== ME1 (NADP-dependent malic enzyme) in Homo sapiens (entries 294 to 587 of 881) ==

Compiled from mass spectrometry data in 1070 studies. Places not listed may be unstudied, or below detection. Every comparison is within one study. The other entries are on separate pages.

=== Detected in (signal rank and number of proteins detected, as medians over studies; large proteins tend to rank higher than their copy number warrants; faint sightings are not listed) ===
- ACHN cells	#1200 of 3400 (1 study)
- renal proximal tubular epithelial cells (Homo sapiens with BK polyomavirus)	#1800 of 7500 (1 study)
- iPSC-derived myoblasts	#1600 of 5700 (1 study)
- liver endothelial cells	#1900 of 8400 (1 study)
- HaCaT cells (Homo sapiens with Human alphaherpesvirus 1)	#1600 of 5800 (1 study)
- brain microvascular endothelial cells	#1500 of 4900 (5 studies, 1100 to 2600)
- skeletal muscle myotubes	#1200 of 3400 (2 studies, 1100 to 1400)
- bone marrow stromal cells	#1100 of 2800 (2 studies, 720 to 1600)
- cardiac endothelial cells	#2000 of 8400 (1 study)
- aortic valve	#1300 of 3800 (1 study)
- PANC-1 and stellate cell co-culture	#1000 of 2200 (1 study)
- alveolar type 2 epithelial cells	#1100 of 2600 (1 study)
- urothelial tumoroids	#1300 of 3800 (1 study)
- gingival crevicular fluid (Homo sapiens with microbial community)	#1100 of 2500 (1 study)
- BT-549 cells	#1700 of 5900 (4 studies, 1000 to 2200)
- MD55A3 cells	#1900 of 7700 (1 study)
- KM12 cells	#1600 of 5500 (2 studies, 790 to 2400)
- testis	#1400 of 3900 (2 studies, 1200 to 1500)
- JSQ-3 cells	#1200 of 3300 (1 study)
- RC-K8 cells	#1900 of 7800 (1 study)
- epithelium overlying fibroblastic foci	#1100 of 2500 (1 study)
- HaCaT cells	#1700 of 5800 (5 studies, 1200 to 2200)
- HEK293 cells	#1700 of 6000 (46 studies, middle half 1300 to 2000)
- H460 cells	#1500 of 4800 (2 studies, 1400 to 1700)
- H4 neuroglioma cells	#1300 of 3500 (1 study)
- placenta barrier model	#1900 of 7000 (1 study)
- left ventricle	#1600 of 5000 (5 studies, 1100 to 2500)
- NCI-H1568 cells	#1900 of 7200 (1 study)
- infrarenal aorta	#1100 of 2300 (1 study)
- glioblastoma primary cells	#1300 of 3200 (1 study)
- pelvis	#1600 of 5400 (1 study)
- BxPC-3 cells	#1300 of 3300 (3 studies)
- lung	#1500 of 4700 (7 studies, 1000 to 1900)
- paraganglioma	#1300 of 3500 (1 study)
- keratinocytes	#1400 of 4100 (6 studies, 640 to 2800)
- vertebra	#1700 of 5700 (1 study)
- QBI-293 cells	#1900 of 7000 (1 study)
- hTERT RPE-1 cells	#1900 of 7100 (3 studies, 1100 to 2500)
- Panc-1 cells	#1700 of 5600 (8 studies, middle half 1000 to 2500)
- SUIT-2 cells	#1100 of 2300 (2 studies, 910 to 1300)
- HCT-15 cells	#1800 of 5900 (2 studies, 1300 to 2200)
- IMR-90 cells	#2000 of 7500 (1 study)
- cardiac fibroblasts	#1500 of 3900 (1 study)
- gingival fibroblasts (Homo sapiens with Human alphaherpesvirus 1)	#1700 of 5200 (1 study)
- dermal microvascular endothelial cells	#1900 of 6700 (2 studies, 1600 to 2200)
- bladder cancer cell lines	#1600 of 4900 (1 study)
- lung tumor	#1600 of 4700 (5 studies, 1200 to 2200)
- urothelial tumor cells	#1500 of 3700 (1 study)
- SK-N-SH cells (Homo sapiens with Severe acute respiratory syndrome coronavirus 2)	#1600 of 4600 (1 study)
- OVCAR-8 cells	#1900 of 6300 (2 studies, 1100 to 2700)
- BE(2)-C cells	#2100 of 7400 (1 study)
- BEAS-2B cells	#1700 of 5100 (2 studies, 1400 to 2100)
- skin fibroblasts	#1600 of 4300 (8 studies, middle half 1400 to 1900)
- midbrain organoids	#1900 of 6300 (1 study)
- hepatocyte spheroids	#1400 of 3200 (3 studies, 1300 to 2000)
- tear fluid	#1400 of 3100 (4 studies, 1200 to 1400)
- 786-O cells	#1100 of 1900 (2 studies, 790 to 1300)
- MIA PaCa-2 cells	#1900 of 6100 (9 studies, middle half 1700 to 2200)
- gastric cancer cell lines	#2100 of 7500 (1 study)
- A375 cells	#1900 of 6000 (12 studies, middle half 1700 to 2400)
- jejunal mucosa	#2000 of 6400 (1 study)
- RPTEC/TERT1 cells	#1600 of 4000 (1 study)
- 293T cells (Homo sapiens with Severe acute respiratory syndrome coronavirus 2)	#2200 of 7600 (1 study)
- endothelial cells	#1600 of 4300 (1 study)
- brain endothelial cells	#2300 of 8500 (1 study)
- KGN cells	#1700 of 4600 (2 studies, 1500 to 1900)
- RPMI-8226 cells	#2000 of 6200 (2 studies, 1500 to 2400)
- HPAC cells	#2000 of 6100 (1 study)
- internal thoracic artery endothelial cells	#1400 of 3000 (1 study)
- MEL202 R625G-DEG cells	#2200 of 7900 (1 study)
- blood outgrowth endothelial cells	#2300 of 8300 (1 study)
- bile	#1100 of 2000 (2 studies, 1100 to 1200)
- urine	#1200 of 2300 (1 study)
- iPSC-derived cardiomyocytes	#2000 of 6000 (5 studies, 1000 to 4000)
- white matter	#1300 of 2600 (5 studies, 880 to 1400)
- 293T cells	#2200 of 7600 (1 study)
- CD8+ T cells	#1200 of 2100 (1 study)
- colon submucosa/wall	#1400 of 3000 (1 study)
- PNT1A cells	#1900 of 5300 (1 study)
- low-grade serous ovarian cancer cells	#1500 of 3400 (1 study)
- NUGC cells	#1200 of 2200 (1 study)
- Ishikawa cells	#1900 of 5400 (2 studies, 1700 to 2100)
- SCC13 cells	#1700 of 4400 (1 study)
- SW620 cells	#2100 of 6700 (4 studies, 1600 to 2300)
- LN-229 cells	#1400 of 2900 (1 study)
- naive B cells	#1100 of 1800 (1 study)
- COR-L24 cells	#2400 of 8500 (1 study)
- iPSC-derived endothelial cells	#2100 of 6700 (1 study)
- jejunal enteroids	#2100 of 6700 (1 study)
- fibroblastic foci	#1400 of 2700 (1 study)
- muscle-tendon tissue	#1400 of 3000 (1 study)
- liver	#1800 of 4800 (17 studies, middle half 1600 to 2200)
- temporal lobe	#1600 of 3800 (1 study)
- MDA-MB-231 cells	#1800 of 4900 (28 studies, middle half 1500 to 2100)
- right ventricle myocardium	#1400 of 2600 (1 study)
- platelets	#1600 of 3500 (5 studies, 1200 to 1900)
- aortic endothelial cells	#2100 of 6100 (2 studies, 1500 to 2600)
- KURAMOCHI cells	#1900 of 5100 (1 study)
- foreskin fibroblasts	#1500 of 3000 (3 studies, 1100 to 1600)
- pancreatic islets	#2000 of 5800 (2 studies, 2000 to 2100)
- rectal cancer	#1700 of 4000 (1 study)
- lung adenocarcinoma cells	#2300 of 7100 (2 studies, 2100 to 2400)
- A1847 cells	#1800 of 4400 (1 study)
- pelvis bone marrow	#2000 of 5500 (1 study)
- intrahepatic cholangiocarcinoma cell lines	#1400 of 2700 (1 study)
- pleura	#2000 of 5500 (1 study)
- Patu-T cells	#1400 of 2800 (1 study)
- nasal epithelium ALI culture (Homo sapiens with Severe acute respiratory syndrome coronavirus 2)	#1800 of 4300 (1 study)
- left atrial appendage	#1300 of 2200 (1 study)
- T2 cells	#1900 of 4700 (1 study)
- SK-N-BE(2) cells	#2200 of 6600 (2 studies, 1800 to 2600)
- dermal lymphatic endothelial cells	#1900 of 4600 (1 study)
- SQ20B cells	#1600 of 3200 (1 study)
- astrocytes	#1900 of 4800 (2 studies, 1300 to 2500)
- RPE1 cells	#1700 of 3800 (4 studies, 1200 to 2800)
- podocytes	#1500 of 2900 (1 study)
- AC16 cells	#2200 of 6500 (2 studies, 1800 to 2700)
- left ventricle myocardium	#1400 of 2700 (2 studies, 1400 to 1500)
- A2780 cells	#2400 of 7300 (3 studies, 2300 to 3200)
- hepatic progenitor cells	#1600 of 3400 (1 study)
- hepatic stellate cells	#2200 of 6400 (1 study)
- pancreatic stroma	#2000 of 5300 (1 study)
- jejunal enterocytes	#2200 of 6200 (1 study)
- colorectal tumor	#2000 of 5100 (4 studies, 1800 to 2300)
- SNU-423 cells	#2300 of 6600 (1 study)
- nasal epithelium ALI culture	#1800 of 4300 (1 study)
- glioblastoma cells	#2200 of 6400 (3 studies, 1900 to 2700)
- urinary bladder	#1900 of 4600 (1 study)
- coronary artery endothelial cells	#1900 of 4800 (2 studies, 1900 to 2000)
- interventricular septum	#2100 of 5400 (1 study)
- pancreatic duct-like organoids	#2000 of 5200 (2 studies, 1500 to 2600)
- MM.1S cells	#2200 of 5900 (7 studies, 1200 to 3900)
- KBM-7 cells	#2500 of 7500 (1 study)
- sputum	#1200 of 1800 (1 study)
- meninges	#1500 of 2800 (2 studies, 1200 to 1800)
- giant cell tumor of bone cells	#2400 of 7000 (1 study)
- SK-HEP-1 cells	#1700 of 3600 (1 study)
- tumor interstitial fluid	#1400 of 2200 (1 study)
- HUVEC	#2300 of 6300 (6 studies, 750 to 2900)
- heart	#1900 of 4300 (2 studies, 1700 to 2100)
- MO3.13 cells	#1600 of 3200 (1 study)
- hCMEC/D3 cells	#2100 of 5500 (2 studies, 2100 to 2200)
- SK-MEL-147 cells	#2600 of 8000 (1 study)
- pancreatic tumor	#2600 of 8200 (2 studies, 1800 to 3400)
- PC-3 and PC-3M cells	#1500 of 2600 (1 study)
- honeycomb cyst airway	#1700 of 3500 (1 study)
- hippocampal graft (Homo sapiens with Mus musculus)	#2500 of 7600 (1 study)
- K029A cells	#2400 of 6600 (1 study)
- SCC61 cells	#1700 of 3300 (1 study)
- diffuse intrinsic pontine glioma cells	#1800 of 3800 (1 study)
- hTERT-BJ-5ta fibroblasts	#1400 of 2300 (1 study)
- UM-UC-3 cells	#1900 of 4100 (2 studies, 1400 to 2400)
- colorectal adenoma	#2100 of 5200 (2 studies, 2000 to 2200)
- skull	#1900 of 4200 (2 studies, 1800 to 2100)
- pancreatic cancer cells	#2300 of 6300 (3 studies, 1100 to 2700)
- THP-1 cells	#2300 of 5900 (9 studies, middle half 1700 to 2500)
- olfactory mucosa	#1700 of 3300 (1 study)
- Hep3B2.1-7 cells	#2400 of 6600 (1 study)
- QH cells	#1800 of 3500 (1 study)
- SiHa cells (Homo sapiens with Human papillomavirus type 16)	#1900 of 3900 (1 study)
- Mast97 cells	#2800 of 8700 (1 study)
- NCI-H292 cells	#1300 of 2000 (1 study)
- HK-2 cells (Homo sapiens with Severe acute respiratory syndrome coronavirus 2)	#2000 of 4300 (1 study)
- epidermal keratinocytes	#1400 of 2100 (2 studies, 740 to 2000)
- fibroblasts	#2500 of 6800 (5 studies, 1200 to 3700)
- liver sinusoidal endothelial cells	#2500 of 6800 (1 study)
- NB4 cells	#2300 of 6000 (1 study)
- Caki-1 cells	#1600 of 2800 (2 studies, 1300 to 1800)
- HLE-B3 cells	#2000 of 4600 (1 study)
- Panc 10.05 cells	#2200 of 5500 (1 study)
- ARPE-19 cells	#2400 of 6600 (2 studies, 2200 to 2700)
- HPDE cells	#1500 of 2500 (1 study)
- pancreas	#2400 of 6200 (3 studies, 2300 to 2800)
- iPSC-derived microglia	#2100 of 4800 (4 studies, 700 to 3400)
- HEK293A cells	#2000 of 4400 (1 study)
- sperm	#2200 of 5000 (5 studies, 930 to 3200)
- prostate	#1500 of 2500 (3 studies, 570 to 1600)
- HGEK-16 gingival keratinocytes (Homo sapiens with Aggregatibacter actinomycetemcomitans)	#1800 of 3300 (1 study)
- VM-Cub-1 cells	#1500 of 2400 (1 study)
- 22Rv1 cells	#2300 of 5500 (4 studies, 1700 to 4000)
- HPAF-II cells	#2200 of 4900 (1 study)
- colon mucosa	#1900 of 3700 (4 studies, 1700 to 3200)
- ileum	#1900 of 3500 (1 study)
- OE33 cells	#2100 of 4600 (2 studies, 1800 to 2500)
- HEK293T cells	#2500 of 6300 (29 studies, middle half 1900 to 2900)
- trophectoderm stem cells	#1700 of 3000 (1 study)
- head and neck squamous cell carcinoma tumor	#3000 of 9200 (1 study)
- tumor-associated macrophages	#2200 of 4700 (2 studies, 1200 to 3200)
- mitral valve	#1700 of 3000 (1 study)
- liver metastasis	#2700 of 7000 (1 study)
- breast tumor	#2200 of 4700 (4 studies, 640 to 2900)
- Huh7 xenograft tumor (Homo sapiens with Mus musculus)	#2200 of 4400 (1 study)
- iPSC-derived midbrain dopaminergic neurons	#2700 of 6800 (2 studies, 2100 to 3300)
- KYSE-270 cells	#2900 of 8300 (1 study)
- hepatocytes	#1900 of 3500 (5 studies, 1300 to 3100)
- EBC-1 cells	#2700 of 7100 (1 study)
- LP-1 cells	#2900 of 8100 (1 study)
- exocrine pancreas parenchyma	#1600 of 2500 (1 study)
- lentoid bodies	#3000 of 8700 (1 study)
- cultured cancer cells	#3000 of 8300 (1 study)
- T47D cells	#2400 of 5200 (4 studies, 1600 to 3400)
- AC16 cells (Homo sapiens with Severe acute respiratory syndrome coronavirus 2)	#2200 of 4400 (1 study)
- ascending colon	#1600 of 2300 (1 study)
- A375R cells	#2500 of 5600 (1 study)
- esophageal epithelium	#1700 of 2500 (1 study)
- SW480 and SW620 cells	#2000 of 3700 (1 study)
- SW1710 cells	#1700 of 2500 (1 study)
- HGEK-16 gingival keratinocytes (Homo sapiens with Aggregatibacter aphrophilus)	#1900 of 3300 (1 study)
- colon	#2200 of 4400 (5 studies, 1300 to 2800)
- astrocytes (Homo sapiens with Severe acute respiratory syndrome coronavirus 2)	#2500 of 5600 (1 study)
- aortic smooth muscle cells	#2400 of 5300 (1 study)
- cancer cell lines	#2800 of 6900 (2 studies, 560 to 5100)
- 1321N1 cells	#3500 of 11000 (1 study)
- MAST109 cells	#3200 of 8700 (1 study)
- HGEK-16 gingival keratinocytes (Homo sapiens with Aggregatibacter aphrophilus with Aggregatibacter actinomycetemcomitans)	#2000 of 3300 (1 study)
- nasal mucosa	#2100 of 4000 (1 study)
- Expi293F cells	#2000 of 3400 (1 study)
- HEK293T cells (Homo sapiens with Severe acute respiratory syndrome coronavirus 2)	#2500 of 5200 (1 study)
- K562 cells	#2700 of 6200 (17 studies, middle half 1600 to 3300)
- IGROV1 cells	#2500 of 5200 (1 study)
- high-grade glioma	#2300 of 4600 (1 study)
- SD-1 cells	#2600 of 5700 (1 study)
- HGEK-16 gingival keratinocytes	#1900 of 3100 (1 study)
- SK-N-BE(2) cells (Homo sapiens with Human alphaherpesvirus 3)	#2600 of 5600 (1 study)
- SU-DIPGXIII cells	#1800 of 2600 (1 study)
- meibomian gland carcinoma cells	#2100 of 3800 (1 study)
- kidney cortex	#2400 of 4600 (2 studies, 1400 to 3300)
- epithelial cells	#1900 of 2900 (1 study)
- THP-1 cells (Homo sapiens with Semliki Forest virus)	#2500 of 4900 (1 study)
- femoral artery	#2100 of 3600 (1 study)
- amniotic fluid cells	#1800 of 2700 (1 study)
- bone marrow plasma cells	#2500 of 4900 (2 studies, 2400 to 2500)
- craniopharyngioma	#2100 of 3600 (1 study)
- imBMEP-A cells	#2100 of 3500 (1 study)
- umbilical vein endothelial cells	#2700 of 5900 (3 studies, 1300 to 3000)
- colon goblet cells	#2900 of 6800 (1 study)
- iPSC-derived dopaminergic neurons	#3300 of 8800 (1 study)
- Capan-2 cells	#2500 of 4900 (1 study)
- NCI-H1650 cells	#2100 of 3300 (1 study)
- HFF-1 cells (Homo sapiens with Human betaherpesvirus 5)	#2600 of 5100 (1 study)
- endothelial colony forming cells	#3300 of 8300 (1 study)
- Mono-Mac-6 cells	#2800 of 6000 (1 study)
- sonicate fluid	#1900 of 2700 (1 study)
- iPSC-derived neurons	#3100 of 7500 (4 studies, 1700 to 4400)
- adipose-derived stem cells	#2000 of 3100 (1 study)
- MM6 cells	#2800 of 5900 (1 study)
- temporal artery	#2400 of 4200 (1 study)
- OECM-1 cells	#3000 of 6700 (1 study)
- THP-1 cells (Homo sapiens with Mycobacterium marinum)	#2000 of 3100 (1 study)
- OPM-2 cells	#3300 of 8100 (1 study)
- HUVEC-CS cells	#2900 of 5900 (1 study)
- thyroid gland	#2300 of 4000 (1 study)
- H1299 cells	#3200 of 7500 (2 studies, 2600 to 3800)
- iPSC-derived neural cells	#3400 of 8300 (1 study)
- astrocytes (Homo sapiens with Human immunodeficiency virus 1 with Severe acute respiratory syndrome coronavirus 2)	#2800 of 5600 (1 study)
- glioblastoma tumor	#2100 of 3100 (1 study)
- exocrine pancreas	#2900 of 5800 (2 studies, 2500 to 3300)
- primary hepatocytes	#2700 of 4900 (3 studies, 1000 to 2800)
- induced pluripotent stem cells	#3400 of 7900 (9 studies, middle half 3200 to 4700)
- HMy2.C1R cells	#3400 of 7700 (1 study)
- kidney	#2800 of 5400 (2 studies, 2700 to 3000)
- C-28/I2 cells	#2400 of 3800 (1 study)
- SK-MEL-2 cells	#3100 of 6600 (1 study)
- SET-2 cells	#3000 of 5900 (1 study)
- occipital cortex	#2500 of 3800 (1 study)
- induced hepatocytes	#3100 of 5900 (1 study)
- HBEC3-KT cells	#2800 of 4600 (1 study)
- occipital artery	#2700 of 4200 (1 study)
- HK-2 cells	#2800 of 4600 (2 studies, 2600 to 2900)
- ovarian tumor	#3600 of 7300 (3 studies, 3400 to 4800)
- differentiated neural progenitor cells	#3200 of 5900 (1 study)
- metastatic pancreatic ductal adenocarcinoma tumor	#3500 of 7000 (1 study)
- PEO1 cells	#3300 of 6300 (1 study)
- neuroblastoma cells	#2600 of 3800 (1 study)
- 143B cells	#2900 of 4500 (1 study)
- HL-60 cells	#3300 of 5900 (1 study)
- peripheral blood mononuclear cells	#3500 of 6500 (2 studies, 3200 to 3800)
- low-grade serous ovarian carcinoma cell lines	#3200 of 5500 (1 study)
- N/TERT-1 keratinocytes	#3600 of 6900 (1 study)
- AsPC-1 cells	#2800 of 4000 (1 study)
- oral squamous cell carcinoma	#3000 of 4600 (1 study)
- lung microvascular endothelial cells	#3000 of 4600 (1 study)
- LX-2 cells	#3800 of 7300 (2 studies, 3400 to 4300)
- cardiac organoids	#3700 of 6600 (1 study)
- SW1990 cells	#3800 of 7000 (1 study)
- embryoid bodies	#3900 of 7200 (1 study)
- OCI-AML3 cells	#3300 of 5100 (2 studies, 2400 to 4200)
- medulloblastoma	#4200 of 8200 (1 study)
- cerebral organoids	#3700 of 6100 (3 studies, 3600 to 4400)
- medulloblastoma tumor	#4300 of 8300 (1 study)
- ML-2 cells	#3600 of 5800 (1 study)
- TIG-3 cells	#3900 of 6700 (1 study)
- HMC3 cells	#4300 of 8200 (1 study)
- induced neurons	#4400 of 7600 (3 studies, 2300 to 4700)